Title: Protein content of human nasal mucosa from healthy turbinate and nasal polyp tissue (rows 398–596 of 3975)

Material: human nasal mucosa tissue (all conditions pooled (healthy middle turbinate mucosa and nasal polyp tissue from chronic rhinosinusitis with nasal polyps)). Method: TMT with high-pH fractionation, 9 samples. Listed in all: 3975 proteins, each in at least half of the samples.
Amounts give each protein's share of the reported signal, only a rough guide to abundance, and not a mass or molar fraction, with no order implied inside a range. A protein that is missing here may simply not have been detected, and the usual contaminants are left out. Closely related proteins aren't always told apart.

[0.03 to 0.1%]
• ABLIM1
• ACAA2
• ACTR2
• ADAR
• ADH1C
• AFM
• AGL
• AGR2
• AGRN
• AHCY
• AK3
• ALDH2
• ALDH4A1
• ALDH6A1
• ALOX15
• ANXA3
• AOC3
• AP2A1
• AP2B1
• APMAP
• APOA2
• APOE
• ATP2A3
• ATP2B4
• ATP6V1A
• ATP6V1C1
• BASP1
• CAPZB
• CAV1
• CAVIN1
• CLU
• CNDP2
• COL15A1
• COL7A1
• COPB1
• COPG1
• CORO1B
• COX4I1
• CP
• CROCC
• CRYZ
• CSDE1
• CSRP1
• CTNND1
• CUL3
• DCTN1
• DDX39B
• DDX5
• DLD
• DPYD
• EEA1
• EEF1B2
• EFTUD2
• EIF3CL
• EIF4G2
• ELAVL1
• EMILIN1
• EML4
• EPHX1
• ERH
• ERP29
• ESYT1
• ETFB
• FARSB
• FBP1
• FERMT2
• FKBP9
• FLOT1
• FMO3
• GBP1
• GK
• GNA11
• GNAS
• GPD2
• GTF2I
• H1-10
• H3-7
• HADH
• HDGF
• HNRNPL
• HNRNPR
• HNRNPUL1
• HSPA4
• IARS2
• IDH2
• IDH3A
• IGHG2
• ITIH4
• KHDRBS1
• KIAA1217
• LRRC59
• LTA4H
• MAOB
• MAT2A
• MATR3
• MCAM
• MECP2
• MPO
• MRPS22
• MTHFD1
• MYO1B
• MYO6
• NANS
• NCKAP1
• NIT2
• NONO
• NUCB1
• NUP205
• OGDH
• OXCT1
• PARVA
• PCMT1
• PCNA
• PCYOX1
• PFKP
• PGM2
• PGM5
• PICALM
• PITRM1
• PKP2
• PLS3
• PLXNB2
• POR
• PPA1
• PPP1R12A
• PRDX5
• PRELP
• PREP
• PRKG1
• PRPH
• PSMA1
• PSMC4
• PSMC5
• PSMC6
• PSMD13
• PSME1
• PSME2
• PTGFRN
• RAB1A
• RAD23B
• RALY
• RCN1
• RNF213
• RNH1
• RPL13
• RPL27
• RPL3
• RPL34
• RPL4
• RPL5
• RPL7A
• RPS10
• RPS11
• RPS16
• RPS2
• RPS3
• RPS6
• RPSA
• RTRAF
• RUVBL1
• S100A4
• S100A8
• SAE1
• SDHA
• SEPTIN7
• SERBP1
• SERPINF1
• SERPING1
• SERPINH1
• SF3B3
• SLC12A2
• SLC25A11
• SLC25A24
• SLC25A3
• SLC4A1
• SLMAP
• SORBS1
• SPCS2
• SPTB
• STAT1
• SWAP70
• THBS1
• TKT
• TMEM43
• TNKS1BP1
• TPM3
• TPM4
• TPSAB1
• TYMP
• UFL1
• UQCRC1
• USP7
• VAT1
• VDAC1
• VPS35
• VTN
• XPNPEP1
• YWHAG
• ZG16B